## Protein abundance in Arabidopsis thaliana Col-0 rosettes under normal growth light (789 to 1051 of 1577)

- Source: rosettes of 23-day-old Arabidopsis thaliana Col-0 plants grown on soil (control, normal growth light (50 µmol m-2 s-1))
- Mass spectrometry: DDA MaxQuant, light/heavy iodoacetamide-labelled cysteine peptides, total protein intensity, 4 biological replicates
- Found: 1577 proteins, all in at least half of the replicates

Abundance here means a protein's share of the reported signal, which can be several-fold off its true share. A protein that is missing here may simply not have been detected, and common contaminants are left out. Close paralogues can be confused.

| Symbol | Protein name | Amount (ppm) | Found in |
| --- | --- | --- | --- |
| CML13 | Probable calcium-binding protein CML13 | 54 | 3/4 |
| LPA1 | Protein LOW PSII ACCUMULATION 1, chloroplastic | 54 | 2/4 |
| PED1 | 3-ketoacyl-CoA thiolase 2, peroxisomal | 53 | 4/4 |
| RPL23AB/RPL23AA | Large ribosomal subunit protein uL23y | 53 | 4/4 |
| ADF1 | Actin-depolymerizing factor 1 | 53 | 4/4 |
| ERF1-2 | Eukaryotic peptide chain release factor subunit 1-2 | 53 | 4/4 |
| HO1 | Heme oxygenase 1, chloroplastic | 52 | 3/4 |
| EMB2761 | Threonine--tRNA ligase, chloroplastic/mitochondrial 2 | 52 | 3/4 |
| FDH | 3-ketoacyl-CoA synthase 10 | 52 | 4/4 |
| EPSIN2 | Clathrin interactor EPSIN 2 | 52 | 3/4 |
| AIR12 | Auxin-induced in root cultures protein 12 | 52 | 2/4 |
| EMB3003 | Dihydrolipoyllysine-residue acetyltransferase component 5 of pyruvate dehydrogenase complex, chloroplastic | 52 | 4/4 |
| HISN2 | Histidine biosynthesis bifunctional protein hisIE, chloroplastic | 52 | 3/4 |
| VDAC1 | Mitochondrial outer membrane protein porin 1 | 52 | 4/4 |
| BLP3 | AT3g56130/F18O21_90 | 52 | 4/4 |
| PCK1 | Phosphoenolpyruvate carboxykinase (ATP) 1 | 51 | 3/4 |
| At1g12230 | transaldolase | 51 | 4/4 |
| KJC1 | ADP-glucose pyrophosphorylase family protein | 51 | 3/4 |
| DHQS | 3-dehydroquinate synthase, chloroplastic | 51 | 2/4 |
| STT3B | Dolichyl-diphosphooligosaccharide--protein glycosyltransferase subunit STT3B | 51 | 3/4 |
| FTSZ2-1 | Cell division protein FtsZ homolog 2-1, chloroplastic | 51 | 3/4 |
| VHA-a3 | V-type proton ATPase subunit a3 | 50 | 4/4 |
| At1g72550 | Phenylalanine--tRNA ligase beta subunit, cytoplasmic | 50 | 4/4 |
| At2g45300 | 3-phosphoshikimate 1-carboxyvinyltransferase, chloroplastic | 50 | 3/4 |
| PRF1 | Profilin-1 | 50 | 4/4 |
| MIF21.11 | indole-3-glycerol-phosphate synthase | 50 | 2/4 |
| At5g64460 | Phosphoglycerate mutase-like protein 1 | 50 | 4/4 |
| LACS4 | Long chain acyl-CoA synthetase 4 | 49 | 4/4 |
| IPS1 | Inositol-3-phosphate synthase isozyme 1 | 49 | 3/4 |
| RPS11C | Small ribosomal subunit protein uS17x | 49 | 4/4 |
| KLCR1 | Protein KINESIN LIGHT CHAIN-RELATED 1 | 49 | 3/4 |
| RPL27B | Large ribosomal subunit protein eL27y | 49 | 2/4 |
| CYP19-3 | Peptidyl-prolyl cis-trans isomerase CYP19-3 | 49 | 4/4 |
| GC1 | Epimerase family protein SDR39U1 homolog, chloroplastic | 48 | 4/4 |
| CYT1 | Mannose-1-phosphate guanylyltransferase 1 | 48 | 3/4 |
| PTAC2 | Pentatricopeptide repeat-containing protein At1g74850, chloroplastic | 48 | 2/4 |
| CSI1 | Protein CELLULOSE SYNTHASE INTERACTIVE 1 | 48 | 4/4 |
| At4g13780 | Methionine--tRNA ligase, cytoplasmic | 48 | 4/4 |
| CAS | Exportin-2 | 48 | 3/4 |
| PNSL3 | Photosynthetic NDH subunit of lumenal location 3, chloroplastic | 48 | 3/4 |
| MSD1 | Superoxide dismutase [Mn] 1, mitochondrial | 47 | 2/4 |
| BGLU18 | Beta-D-glucopyranosyl abscisate beta-glucosidase | 47 | 3/4 |
| CGLD11 | Expressed protein | 47 | 4/4 |
| GLY3 | Persulfide dioxygenase ETHE1 homolog, mitochondrial | 47 | 4/4 |
| At2g37020 | Translin family protein | 47 | 3/4 |
| FOLD2 | Bifunctional protein FolD 2 | 47 | 3/4 |
| PDIL1-1 | Protein disulfide isomerase-like 1-1 | 47 | 3/4 |
| At2g37500 | Arginine biosynthesis bifunctional protein ArgJ, chloroplastic | 46 | 3/4 |
| F21O3.19 | 2Fe-2S ferredoxin-like superfamily protein | 46 | 3/4 |
| At5g02940 | Putative ion channel POLLUX-like 1 | 46 | 3/4 |
| CUT1 | 3-ketoacyl-CoA synthase 6 | 46 | 4/4 |
| RPL28A | Large ribosomal subunit protein eL28z | 46 | 2/4 |
| KCR1 | Very-long-chain 3-oxoacyl-CoA reductase 1 | 46 | 3/4 |
| PSAT2 | Phosphoserine aminotransferase 2, chloroplastic | 45 | 4/4 |
| SYNO | Asparagine--tRNA ligase, chloroplastic/mitochondrial | 45 | 2/4 |
| petA | Cytochrome f | 45 | 2/4 |
| PP2AB1 | Serine/threonine protein phosphatase 2A 55 kDa regulatory subunit B alpha isoform | 45 | 4/4 |
| At5g24490 | 30S ribosomal protein | 45 | 2/4 |
| SYNC1 | Asparagine--tRNA ligase, cytoplasmic 1 | 45 | 3/4 |
| UMK3 | UMP-CMP kinase 3 | 45 | 3/4 |
| NAP1;1 | Nucleosome assembly protein 1;1 | 45 | 2/4 |
| CGR2 | Probable pectin methylesterase CGR2 | 45 | 3/4 |
| CCH | Copper transport protein CCH | 44 | 4/4 |
| TIC22 | Protein TIC 22, chloroplastic | 44 | 3/4 |
| At5g46580 | Pentatricopeptide repeat-containing protein At5g46580, chloroplastic | 44 | 2/4 |
| DVR | Divinyl chlorophyllide a 8-vinyl-reductase, chloroplastic | 44 | 4/4 |
| ABCF1 | ABC transporter F family member 1 | 44 | 4/4 |
| CuAOalpha2 | Amine oxidase [copper-containing] alpha 2, peroxisomal | 44 | 2/4 |
| HSP70-1 | Heat shock 70 kDa protein 1 | 44 | 2/4 |
| At1g04040 | At1g04040/F21M11_2 | 44 | 3/4 |
| BGLU44 | Beta-glucosidase 44 | 44 | 3/4 |
| NAD-ME2 | NAD-dependent malic enzyme 2, mitochondrial | 44 | 2/4 |
| DJA5 | AT4g39960/T5J17_130 | 44 | 3/4 |
| SEC24B | Protein transport protein SEC24 B | 43 | 4/4 |
| RER4 | Protein RETICULATA-RELATED 4, chloroplastic | 43 | 3/4 |
| NHL3 | NDR1/HIN1-like protein 3 | 43 | 2/4 |
| XYLA | Xylose isomerase | 43 | 3/4 |
| RAF1.2 | Rubisco accumulation factor 1.2, chloroplastic | 43 | 3/4 |
| At5g01750 | Protein LURP-one-related 15 | 43 | 3/4 |
| TL29 | Thylakoid lumenal 29 kDa protein, chloroplastic | 43 | 4/4 |
| GDPDL1 | Glycerophosphodiester phosphodiesterase GDPDL1 | 43 | 2/4 |
| PTAC3 | Plastid transcriptionally active 3 | 43 | 4/4 |
| SELO | Selenoprotein O | 43 | 4/4 |
| MGH6.2 | Ribosomal protein S5/Elongation factor G/III/V family protein | 43 | 3/4 |
| PGD2 | 6-phosphogluconate dehydrogenase, decarboxylating 2 | 43 | 4/4 |
| At2g33255 | Haloacid dehalogenase-like hydrolase domain-containing protein At2g33255 | 43 | 3/4 |
| FDC2 | Ferredoxin C 2, chloroplastic | 43 | 3/4 |
| ABCE2 | ABC transporter E family member 2 | 43 | 4/4 |
| SAMC1 | S-adenosylmethionine carrier 1, chloroplastic/mitochondrial | 43 | 4/4 |
| GRXC4 | Glutaredoxin-C4 | 42 | 2/4 |
| CAC3 | Acetyl-coenzyme A carboxylase carboxyl transferase subunit alpha, chloroplastic | 42 | 3/4 |
| VLN3 | Villin-3 | 42 | 4/4 |
| AKHSDH1 | Bifunctional aspartokinase/homoserine dehydrogenase 1, chloroplastic | 42 | 4/4 |
| RH6 | DEAD-box ATP-dependent RNA helicase 6 | 42 | 4/4 |
| MEE13.8 | P-loop containing nucleoside triphosphate hydrolases superfamily protein | 42 | 4/4 |
| STR10 | Rhodanese-like domain-containing protein 10 | 42 | 3/4 |
| RPL28C | Large ribosomal subunit protein eL28y | 42 | 2/4 |
| DRP1E | Phragmoplastin DRP1E | 42 | 3/4 |
| At3g08943 | ARM repeat superfamily protein | 41 | 4/4 |
| GSTU19 | Glutathione S-transferase U19 | 41 | 2/4 |
| KEA1 | K(+) efflux antiporter 1, chloroplastic | 41 | 4/4 |
| OVA6 | Proline--tRNA ligase, chloroplastic/mitochondrial | 41 | 3/4 |
| THRRS | Threonine--tRNA ligase, mitochondrial 1 | 41 | 4/4 |
| AOR | NADPH-dependent alkenal/one oxidoreductase, chloroplastic | 41 | 3/4 |
| BRR2A | DExH-box ATP-dependent RNA helicase DExH12 | 40 | 3/4 |
| CP33C | At4g09040 | 40 | 2/4 |
| GUN4 | Tetrapyrrole-binding protein, chloroplastic | 40 | 4/4 |
| ACP4 | Acyl carrier protein 4, chloroplastic | 40 | 2/4 |
| CSP3 | Cold shock domain-containing protein 3 | 40 | 3/4 |
| PSAH1 | Photosystem I reaction center subunit VI-1, chloroplastic | 40 | 2/4 |
| FSD1 | Superoxide dismutase [Fe] 1, chloroplastic | 40 | 2/4 |
| RAD52-2 | DNA repair RAD52-like protein 2, chloroplastic | 40 | 4/4 |
| At1g56700 | At1g56700 | 40 | 3/4 |
| ARP4 | Actin-related protein 4 | 40 | 2/4 |
| MAM1 | Methylthioalkylmalate synthase 1, chloroplastic | 39 | 4/4 |
| At5g48480 | Uncharacterized protein At5g48480 | 39 | 4/4 |
| PLGG1 | Plastidal glycolate/glycerate translocator 1, chloroplastic | 39 | 4/4 |
| PAF2 | Proteasome subunit alpha type-1-B | 39 | 3/4 |
| DRT112 | Plastocyanin major isoform, chloroplastic | 39 | 3/4 |
| ALBA1 | Alba DNA/RNA-binding protein | 39 | 4/4 |
| ALDH12A1 | Delta-1-pyrroline-5-carboxylate dehydrogenase 12A1, mitochondrial | 39 | 4/4 |
| BCAT5 | Branched-chain-amino-acid aminotransferase 5, chloroplastic | 38 | 4/4 |
| RFS5 | Probable galactinol--sucrose galactosyltransferase 5 | 38 | 4/4 |
| At1g49750 | At1g49750 | 38 | 2/4 |
| rps5 | Small ribosomal subunit protein uS5c | 38 | 2/4 |
| LAP2 | Leucine aminopeptidase 2, chloroplastic | 38 | 4/4 |
| CLMP1 | Protein CLMP1 | 38 | 3/4 |
| At3g17020 | AT3g17020/K14A17_14 | 38 | 4/4 |
| AGP31 | Non-classical arabinogalactan protein 31 | 37 | 3/4 |
| HAT | Zinc finger BED domain-containing protein DAYSLEEPER | 37 | 3/4 |
| CYP19-2 | Peptidyl-prolyl cis-trans isomerase CYP19-2 | 37 | 4/4 |
| MRL1 | Pentatricopeptide repeat-containing protein MRL1, chloroplastic | 37 | 3/4 |
| RBSK | Ribokinase | 37 | 3/4 |
| UBP6 | Ubiquitin carboxyl-terminal hydrolase 6 | 37 | 4/4 |
| LHCA5 | Photosystem I chlorophyll a/b-binding protein 5, chloroplastic | 37 | 3/4 |
| MET1 | Protein MET1, chloroplastic | 37 | 3/4 |
| SVB | At1g56580/F25P12_18 | 37 | 2/4 |
| LSMT-L | [Fructose-bisphosphate aldolase]-lysine N-methyltransferase, chloroplastic | 37 | 2/4 |
| VEP1 | 3-oxo-Delta(4,5)-steroid 5-beta-reductase | 37 | 3/4 |
| BXL1 | Beta-D-xylosidase 1 | 37 | 2/4 |
| SSU2 | 3-isopropylmalate dehydratase small subunit 2 | 37 | 2/4 |
| At2g21870 | Probable ATP synthase 24 kDa subunit, mitochondrial | 36 | 2/4 |
| UP3 | Stress-response A/B barrel domain-containing protein UP3 | 36 | 3/4 |
| PRP8A/PRP8B | Pre-mRNA-processing-splicing factor 8A | 36 | 3/4 |
| PYRD | Riboflavin biosynthesis protein PYRD, chloroplastic | 36 | 3/4 |
| VAMP721/VAMP722 | Vesicle-associated membrane protein 721 | 36 | 3/4 |
| ROQH | NAD(P)-binding Rossmann-fold superfamily protein | 36 | 4/4 |
| GDPDL3 | Glycerophosphodiester phosphodiesterase GDPDL3 | 36 | 2/4 |
| BETAB-AD | Beta-adaptin-like protein B | 36 | 3/4 |
| F13G24.260 | Furry | 36 | 3/4 |
| At5g14590 | Isocitrate dehydrogenase [NADP], chloroplastic/mitochondrial | 36 | 3/4 |
| At4g18440 | Adenylosuccinate lyase | 35 | 3/4 |
| At5g47840 | Adenylate kinase 2, chloroplastic | 35 | 3/4 |
| CYTB5-C | Cytochrome B5 isoform C | 35 | 3/4 |
| TIF3E1 | Eukaryotic translation initiation factor 3 subunit E | 35 | 3/4 |
| IMPL1 | Phosphatase IMPL1, chloroplastic | 35 | 4/4 |
| PPA6 | Soluble inorganic pyrophosphatase 6, chloroplastic | 35 | 3/4 |
| GLN1-2 | Glutamine synthetase cytosolic isozyme 1-2 | 35 | 4/4 |
| grpE | GrpE protein homolog | 35 | 2/4 |
| ACA8 | Calcium-transporting ATPase 8, plasma membrane-type | 35 | 4/4 |
| At1g56050 | Obg-like ATPase 1 | 35 | 3/4 |
| VTC4 | Inositol-phosphate phosphatase | 35 | 2/4 |
| T20N10_10 | Ribosomal protein L1p/L10e family | 34 | 4/4 |
| PATL3 | Patellin-3 | 34 | 3/4 |
| CYP97B3 | Cytochrome P450 97B3, chloroplastic | 34 | 3/4 |
| PICC | Early endosome antigen | 34 | 3/4 |
| NAI2 | TSA1-like protein | 33 | 2/4 |
| EIF4E1 | Eukaryotic translation initiation factor 4E-1 | 33 | 4/4 |
| APR2 | 5'-adenylylsulfate reductase 2, chloroplastic | 33 | 4/4 |
| FPS1 | Farnesyl pyrophosphate synthase 1, mitochondrial | 33 | 3/4 |
| GATB | Glutamyl-tRNA(Gln) amidotransferase subunit B, chloroplastic/mitochondrial | 33 | 4/4 |
| PAD1 | Proteasome subunit alpha type-7-A | 33 | 2/4 |
| GGT1 | Glutathione hydrolase 1 | 32 | 4/4 |
| MSI4 | WD-40 repeat-containing protein MSI4 | 32 | 4/4 |
| CHX14 | Cation/H(+) antiporter 14 | 32 | 2/4 |
| RPL19A | Large ribosomal subunit protein eL19x | 32 | 2/4 |
| At2g45640 | Histone deacetylase complex subunit SAP18 | 32 | 3/4 |
| GAPCP1/GAPCP2 | Glyceraldehyde-3-phosphate dehydrogenase GAPCP1, chloroplastic | 32 | 3/4 |
| APG3 | Peptide chain release factor APG3, chloroplastic | 31 | 4/4 |
| PDS | 15-cis-phytoene desaturase, chloroplastic/chromoplastic | 31 | 4/4 |
| At1g60000 | AT1G60000 protein | 31 | 2/4 |
| SMT1 | Cycloartenol-C-24-methyltransferase | 31 | 2/4 |
| At1g04430 | Probable methyltransferase PMT8 | 31 | 2/4 |
| CYP28 | Peptidyl-prolyl cis-trans isomerase CYP28, chloroplastic | 31 | 3/4 |
| DAPF | Diaminopimelate epimerase, chloroplastic | 31 | 4/4 |
| XTH4 | Xyloglucan endotransglucosylase/hydrolase protein 4 | 31 | 2/4 |
| ALPHAC-AD/ALPHA-ADR | AP-2 complex subunit alpha-2 | 30 | 3/4 |
| PROC1 | Pyrroline-5-carboxylate reductase | 30 | 4/4 |
| AKR2B | Ankyrin repeat domain-containing protein 2B | 30 | 3/4 |
| PHOT1 | Phototropin-1 | 30 | 4/4 |
| HBP5 | SOUL heme-binding family protein | 30 | 3/4 |
| At4g09670 | Uncharacterized oxidoreductase At4g09670 | 30 | 4/4 |
| ZFN1 | Zinc finger CCCH domain-containing protein 33 | 30 | 3/4 |
| PAT1 | Anthranilate phosphoribosyltransferase, chloroplastic | 30 | 3/4 |
| CYP97C1 | Carotene epsilon-monooxygenase, chloroplastic | 30 | 2/4 |
| RPT2 | Root phototropism protein 2 | 30 | 4/4 |
| IMPA1 | Importin subunit alpha-1 | 30 | 3/4 |
| RPN13 | 26S proteasome regulatory subunit RPN13 | 30 | 2/4 |
| ARF2-A/ARF2-B | ADP-ribosylation factor 2-A | 30 | 3/4 |
| NMT3 | Phosphoethanolamine N-methyltransferase 3 | 29 | 2/4 |
| ATPD | ATP synthase subunit delta, chloroplastic | 29 | 3/4 |
| TOPP2/TOPP5/TOPP4 | Serine/threonine-protein phosphatase PP1 isozyme 2 | 29 | 4/4 |
| T23J7.130 | Aldose 1-epimerase | 29 | 2/4 |
| RABA2A | Ras-related protein RABA2a | 29 | 2/4 |
| At4g02580 | NADH dehydrogenase [ubiquinone] flavoprotein 2, mitochondrial | 29 | 2/4 |
| MRF3 | MA3 DOMAIN-CONTAINING TRANSLATION REGULATORY FACTOR 3 | 29 | 4/4 |
| APT3 | Adenine phosphoribosyltransferase 3 | 29 | 3/4 |
| UBP12 | Ubiquitin C-terminal hydrolase 12 | 29 | 4/4 |
| OVA5 | Lysine--tRNA ligase, chloroplastic/mitochondrial | 29 | 3/4 |
| rpoC2 | DNA-directed RNA polymerase subunit beta'' | 29 | 4/4 |
| CPN60 | Chaperonin CPN60, mitochondrial | 29 | 3/4 |
| NAA15 | N-terminal acetyltransferase A complex auxiliary subunit NAA15 | 29 | 4/4 |
| RCCR | Red chlorophyll catabolite reductase, chloroplastic | 29 | 4/4 |
| At1g62640 | Beta-ketoacyl-[acyl-carrier-protein] synthase III, chloroplastic | 29 | 3/4 |
| MES10 | Methylesterase 10 | 28 | 4/4 |
| SKU5 | Monocopper oxidase-like protein SKU5 | 28 | 3/4 |
| PAE11 | Pectin acetylesterase 11 | 28 | 2/4 |
| SRK2G/SRK2H | Serine/threonine-protein kinase SRK2G | 28 | 2/4 |
| T11I11.160 | AT4g34920/F11I11_160 | 28 | 2/4 |
| GLL23 | Inactive GDSL esterase/lipase-like protein 23 | 28 | 3/4 |
| At5g66420 | AT5G66420 protein | 28 | 3/4 |
| At1g52730 | Serine-threonine kinase receptor-associated protein | 28 | 4/4 |
| PNSL4 | Photosynthetic NDH subunit of lumenal location 4, chloroplastic | 28 | 2/4 |
| At5g08650 | Translation factor GUF1 homolog, chloroplastic | 28 | 3/4 |
| PTC52 | Protochlorophyllide-dependent translocon component 52, chloroplastic | 28 | 4/4 |
| At2g30930 | Expressed protein | 28 | 2/4 |
| At1g02150 | Pentatricopeptide repeat-containing protein At1g02150 | 28 | 3/4 |
| UGT89C1 | Flavonol 7-O-rhamnosyltransferase | 28 | 4/4 |
| atpI | ATP synthase subunit a, chloroplastic | 27 | 2/4 |
| SECA1 | Protein translocase subunit SECA1, chloroplastic | 27 | 3/4 |
| PLDDELTA | Phospholipase D delta | 27 | 3/4 |
| SEC8 | Exocyst complex component SEC8 | 27 | 3/4 |
| OVA7 | Serine--tRNA ligase, chloroplastic/mitochondrial | 27 | 3/4 |
| At2g31490 | At2g31490 | 27 | 2/4 |
| BGAL2 | Beta-galactosidase 2 | 27 | 3/4 |
| KIN14A | Kinesin-like protein KIN-14A | 27 | 4/4 |
| MJC20.18 | Uncharacterized protein At5g42070 | 27 | 2/4 |
| SDP | Nucleic acid-binding, OB-fold-like protein | 27 | 3/4 |
| DIT2-1 | Dicarboxylate transporter 2.1, chloroplastic | 27 | 4/4 |
| RPT5A/RPT5B | 26S proteasome regulatory subunit 6A homolog A | 27 | 4/4 |
| RPN5A/RPN5B | 26S proteasome non-ATPase regulatory subunit 12 homolog A | 27 | 3/4 |
| At1g35420 | Carboxymethylenebutenolidase homolog | 27 | 2/4 |
| F13I12.120 | Thylakoid soluble phosphoprotein | 26 | 3/4 |
| PDC2 | Pyruvate decarboxylase 2 | 26 | 4/4 |
| RPL13B | Large ribosomal subunit protein eL13z | 26 | 3/4 |
| UEV1D | Ubiquitin-conjugating enzyme E2 variant 1D | 26 | 2/4 |
| RH11 | DEAD-box ATP-dependent RNA helicase 11 | 26 | 2/4 |
| ATS3A | Embryo-specific protein ATS3A | 26 | 3/4 |
| At1g62020 | Coatomer subunit alpha-1 | 26 | 3/4 |
| SHM3 | Serine hydroxymethyltransferase 3, chloroplastic | 26 | 4/4 |
| AKHSDH2 | Bifunctional aspartokinase/homoserine dehydrogenase 2, chloroplastic | 26 | 4/4 |
| DJ1F | DJ-1 protein homolog F | 26 | 3/4 |
| KDSA1 | 2-dehydro-3-deoxyphosphooctonate aldolase 1 | 26 | 3/4 |
| SFGH | S-formylglutathione hydrolase | 26 | 2/4 |
| At1g79010 | NADH dehydrogenase [ubiquinone] iron-sulfur protein 8-A, mitochondrial | 25 | 3/4 |
| RBG7 | Glycine-rich RNA-binding protein 7 | 25 | 2/4 |
| CPN20 | 20 kDa chaperonin, chloroplastic | 25 | 2/4 |
| TIC100 | Protein TIC 100 | 25 | 2/4 |
| QPT | Nicotinate-nucleotide pyrophosphorylase [carboxylating], chloroplastic | 25 | 2/4 |
| At4g28300 | Formin-like protein (DUF1421) | 25 | 2/4 |
| UXS3 | UDP-glucuronic acid decarboxylase 3 | 25 | 4/4 |
| FAP3 | Fatty-acid-binding protein 3, chloroplastic | 25 | 3/4 |
| EMB3004 | Bifunctional 3-dehydroquinate dehydratase/shikimate dehydrogenase, chloroplastic | 25 | 4/4 |